## Bacteroides thetaiotaomicron proteome changes in co-culture with Agathobacter rectalis versus mono-culture

Bacteroides thetaiotaomicron was grown anaerobically in mGAM medium either alone or together with Agathobacter rectalis, a butyrate-producing gut Firmicute, and the B. thetaiotaomicron proteins were compared between the two conditions. B. thetaiotaomicron breaks down dietary and host glycans using polysaccharide utilization loci. Each locus encodes a SusC/SusD-type outer-membrane import system together with glycoside hydrolases, and these loci are switched on according to which sugars are available.

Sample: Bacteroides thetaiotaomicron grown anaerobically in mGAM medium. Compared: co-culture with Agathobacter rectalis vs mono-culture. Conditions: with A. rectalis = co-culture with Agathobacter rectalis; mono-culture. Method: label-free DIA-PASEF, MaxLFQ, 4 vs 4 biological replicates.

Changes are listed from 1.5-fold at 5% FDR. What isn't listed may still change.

Of 1979 proteins tested, 82 were higher and 51 lower in “with A. rectalis” than in “mono-culture”.

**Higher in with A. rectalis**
gene	accession	protein_name	fold_change	consistent_replicates
queC	Q8A7F8	7-cyano-7-deazaguanine synthase	2.9x	4/4
BT_1072	Q8A8U5	DUF4251 domain-containing protein	2.6x	4/4
BT_3962	Q8A0Q9	Glycoside hydrolase family 92	2.4x	4/4
purE	Q8A4S9	N5-carboxyaminoimidazole ribonucleotide mutase	2.4x	4/4
BT_3988	Q8A0N3	Peptidoglycan bound protein	2.4x	4/4
BT_3791	Q8A175	Concanavalin A-like lectin/glucanase	2.3x	4/4
BT_p548204	Q8ABZ4	SprT-like domain-containing protein	2.2x	4/4
BT_4005	Q8A0L6	NigD-like C-terminal domain-containing protein	2.2x	4/4
BT_1784	Q8A6U2	Uncharacterized protein	2.1x	4/4
BT_p548230	Q8ABW8	Uncharacterized protein	2.1x	4/4
BT_3985	Q8A0N6	Glycoside hydrolase Family 18, chitinase_18	2x	4/4
BT_4625	Q89YV6	site-specific DNA-methyltransferase (adenine-specific)	2x	3/3
BT_3516	Q8A1Z2	Arabinan endo-1,5-alpha-L-arabinosidase A	2x	4/4
hutI	Q8A4B1	Imidazolonepropionase	2x	4/4
BT_3312	Q8A2J3	Glucosylceramidase	1.9x	4/4
BT_0654	Q8AA11	histidine kinase	1.9x	4/4
BT_3961	Q8A0R0	DUF4302 domain-containing protein	1.9x	4/4
BT_3855	Q8A116	SusD homolog	1.9x	4/4
hutU	Q8A4A9	Urocanate hydratase	1.9x	4/4
BT_1554	Q8A7H0	Alanine dehydrogenase	1.8x	4/4
BT_2667	Q8A4D2	Biopolymer transporter ExbD	1.8x	4/4
BT_3984	Q8A0N7	SusD homolog	1.8x	4/4
glsA	Q8A4M8	Glutaminase	1.8x	4/4
BT_3868	Q8A103	Beta-N-hexosaminidase, glycosyl hyrolase family 20	1.8x	4/4
BT_2691	Q8A4B2	Methenyltetrahydrofolate cyclohydrolase	1.8x	4/4
BT_2693	Q8A4B0	glutamate formimidoyltransferase	1.8x	4/4
BT_2663	Q8A4D6	Tetratricopeptide repeat family protein	1.8x	4/4
BT_4063	Q8A0F8	NADH dehydrogenase I, chain I	1.8x	4/4
BT_3987	Q8A0N4	Endo-beta-N-acetylglucosaminidase F1	1.8x	4/4
BT_2760	Q8A443	Corrinoid adenosyltransferase	1.8x	4/4
BT_1681	Q8A744	Carbonic anhydrase	1.8x	4/4
BT_3983	Q8A0N8	SusC homolog	1.8x	4/4
BT_0421	Q8AAP3	Tetratricopeptide repeat (TPR) family protein	1.8x	4/4
BT_3996	Q8A0M5	Peptidase	1.8x	4/4
BT_3989	Q8A0N2	Uncharacterized protein	1.8x	4/4
BT_3986	Q8A0N5	Patatin-like protein	1.7x	4/4
BT_1008	Q8A909	Xylanase	1.7x	4/4
BT_1594	Q8A7D0	Ferredoxin	1.7x	4/4
BT_1200	Q8A8G7	DUF4251 domain-containing protein	1.7x	4/4
BT_2625	Q8A4H4	SusD homolog	1.7x	4/4
BT_2496	Q8A4V1	ABC transporter, ATP-binding protein	1.7x	4/4
BT_4260	Q89ZW1	Deoxycytidylate deaminase	1.7x	4/4
BT_3323	Q8A2I2	DUF4348 domain-containing protein	1.7x	4/4
BT_3774	Q8A192	Alpha-mannosidase	1.7x	4/4
BT_0219	Q8AB91	Thioredoxin	1.7x	4/4
BT_4316	Q89ZR0	Lipoprotein	1.6x	4/4
BT_2666	Q8A4D3	Biopolymer transporter ExbD	1.6x	4/4
BT_3314	Q8A2J1	Thermostable beta-glucosidase B	1.6x	4/4
BT_4199	Q8A022	Transcriptional regulator	1.6x	4/4
BT_3780	Q8A186	Glycosidase, PH117-related	1.6x	4/4
BT_3990	Q8A0N1	Alpha-1,2-mannosidase	1.6x	4/4
BT_1659	Q8A766	fructose-bisphosphate aldolase	1.6x	4/4
BT_p548222	Q8ABX6	Uncharacterized protein	1.6x	4/4
BT_4677	Q89YQ4	Putative beta-lactamase-inhibitor-like PepSY-like domain-containing protein	1.6x	4/4
BT_2753	Q8A450	Transmembrane protein	1.6x	4/4
BT_2830	Q8A3X4	DNA-binding protein HU-beta	1.6x	4/4
BT_3311	Q8A2J4	SusD homolog	1.6x	4/4
BT_4411	Q89ZG6	DUF4627 domain-containing protein	1.6x	4/4
BT_3823	Q8A144	Bacterioferritin-related protein	1.6x	4/4
BT_1037	Q8A8Y0	Concanavalin A-like lectin/glucanase	1.6x	4/4
BT_1074	Q8A8U3	Outer membrane protein beta-barrel domain-containing protein	1.6x	4/4
BT_3960	Q8A0R1	Alpha-1,2-mannosidase-like protein	1.6x	4/4
BT_1038	Q8A8X9	Secreted endoglycosidase	1.6x	4/4
BT_2570	Q8A4M9	Glutamate decarboxylase	1.6x	4/4
BT_1450	Q8A7S4	Propionyl-CoA carboxylase beta chain	1.6x	4/4
BT_3310	Q8A2J5	SusC homolog	1.6x	4/4
BT_4198	Q8A023	Regulatory protein	1.6x	4/4
cobB	Q8A3H9	NAD-dependent protein deacylase	1.6x	4/4
BT_3860	Q8A111	Concanavalin A-like lectin/glucanase	1.5x	4/4
BT_1044	Q8A8X3	Secreted endoglycosidase, GH family 18	1.5x	4/4
BT_3568	Q8A1U0	SusD homolog	1.5x	4/4
gpmA2	Q8A765	2,3-bisphosphoglycerate-dependent phosphoglycerate mutase 2	1.5x	4/4
BT_4360	Q89ZL7	Uncharacterized protein	1.5x	4/4
BT_3854	Q8A117	SusC homolog	1.5x	4/4
BT_0187	Q8ABC3	Possible Pirin family protein	1.5x	4/4
BT_0955	Q8A962	Uncharacterized protein	1.5x	4/4
BT_2624	Q8A4H5	DUF4361 domain-containing protein	1.5x	4/4
BT_0565	Q8AAA0	Heat shock protein	1.5x	4/4
BT_2430	Q8A517	Hexokinase type III	1.5x	4/4
BT_1009	Q8A908	Dihydroorotate dehydrogenase (quinone)	1.5x	4/4

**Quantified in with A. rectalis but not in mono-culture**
gene	accession	protein_name	replicates_detected
nrfA	Q8A7V7	Cytochrome c-552	4/4
BT_4135	Q8A086	SusC homolog	4/4

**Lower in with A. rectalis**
gene	protein_id	name	fold_change	consistent_replicates
BT_1765	Q8A6W1	Levanase (2,6-beta-D-fructofuranosidase)	4.6x	3/3
BT_4738	Q89YJ3	Formate acetyltransferase	3.8x	4/4
BT_1763	Q8A6W3	SusC homolog	3.2x	4/4
BT_1759	Q8A6W7	Levanase (2,6-beta-D-fructofuranosidase)	3.2x	4/4
BT_4155	Q8A066	Pectate lyase	3.1x	3/3
BT_1762	Q8A6W4	SusD homolog	2.9x	4/4
BT_1761	Q8A6W5	DUF4960 domain-containing protein	2.9x	4/4
BT_1757	Q8A6W9	Fructokinase	2.8x	4/4
rpmH	Q8A1F6	Large ribosomal subunit protein bL34	2.7x	4/4
thiG	Q8AA14	Thiazole synthase	2.6x	4/4
BT_0656	Q8AA09	RHS repeat protein	2.5x	4/4
BT_3078	Q8A377	5-nitroimidazole antibiotic resistance protein	2.4x	4/4
rpmI	Q8AAP0	Large ribosomal subunit protein bL35	2.3x	4/4
BT_0504	Q8AAG1	TonB-dependent outer membrane receptor	2.2x	4/4
BT_1760	Q8A6W6	beta-fructofuranosidase	2.2x	4/4
thiC	Q8AA15	Phosphomethylpyrimidine synthase	2.2x	4/4
BT_3999	Q8A0M2	Membrane-bound lytic murein transglycosylase D presursor	2.1x	4/4
BT_1070	Q8A8U7	Predicted phosphoadenosine phosphosulfate reductase	2.1x	4/4
BT_3469	Q8A237	Probable secreted glycosyl hydrolase	2.1x	4/4
BT_4060	Q8A0G1	NADH dehydrogenase I, chain L	2.1x	4/4
thiE	Q8AA13	Thiamine-phosphate synthase	2x	4/4
BT_4200	Q8A021	Transcriptional regulator	1.9x	4/4
BT_1935	Q8A6E9	HEAT repeat domain-containing protein	1.9x	3/3
BT_0631	Q8AA34	C_GCAxxG_C_C family protein	1.9x	4/4
rpsN	Q8A489	Small ribosomal subunit protein uS14	1.8x	4/4
BT_2013	Q8A673	Phosphohydrolase	1.8x	4/4
BT_1345	Q8A829	Glycosyltransferase	1.8x	4/4
BT_0981	Q8A936	histidine kinase	1.7x	4/4
BT_1344	Q8A830	Glycoside transferase family 4	1.7x	4/4
BT_4320	Q89ZQ6	Zinc protease	1.7x	4/4
prmC	Q8A1D7	Release factor glutamine methyltransferase	1.7x	4/4
BT_2230	Q8A5K9	DNA polymerase III subunit alpha	1.6x	4/4
mutS2	Q89YQ1	Endonuclease MutS2	1.6x	4/4
BT_3240	Q8A2R5	SusC homolog	1.6x	4/4
BT_3054	Q8A3A0	succinate dehydrogenase	1.6x	4/4
BT_2512	Q8A4T5	Cation-transporting ATPase, P-type, putative zinc-transporting ATPase	1.6x	2/2
BT_3814	Q8A153	Cell shape-determining protein MreC	1.6x	3/3
BT_2257	Q8A5I2	Lipoprotein, putative	1.6x	4/4
BT_3237	Q8A2R8	Substrate import-associated zinc metallohydrolase lipoprotein	1.6x	4/4
BT_3840	Q8A131	RNA-binding protein rbpA	1.6x	4/4
BT_2497	Q8A4V0	Membrane fusion efflux protein	1.5x	4/4
BT_3457	Q8A249	RNA polymerase ECF-type sigma factor	1.5x	4/4
BT_0898	Q8A9B7	ATP-dependent Clp protease	1.5x	4/4
BT_4047	Q8A0H4	Alpha-2-macroglobulin-like protein	1.5x	4/4
BT_0557	Q8AAA8	Carbamyl phosphate synthetase	1.5x	4/4
BT_2264	Q8A5H5	Outer membrane protein Omp121	1.5x	4/4
BT_1897	Q8A6I7	LemA protein	1.5x	4/4
BT_2777	Q8A427	Dynamin N-terminal domain-containing protein	1.5x	4/4
BT_1235	Q8A8D2	AraC-type transcription regulator	1.5x	4/4
BT_1069	Q8A8U8	Uncharacterized protein	1.5x	4/4
BT_4520	Q89Z57	Type I restriction enzyme S.BthVORF4518AP	1.5x	4/4

The levan utilization locus (BT_1757–BT_1765: SusC/SusD homologs, levanases, beta-fructofuranosidase and fructokinase) is lower in co-culture, while several other SusC/SusD homologs and glycoside hydrolases are higher. Histidine degradation enzymes (urocanate hydratase, imidazolonepropionase, glutamate formimidoyltransferase) rise, and thiamine biosynthesis proteins (ThiC, ThiE, ThiG) fall. B. thetaiotaomicron is the minority partner in this co-culture. The four replicates of each condition are aliquots of a single culture, so the statistics reflect technical rather than biological variation.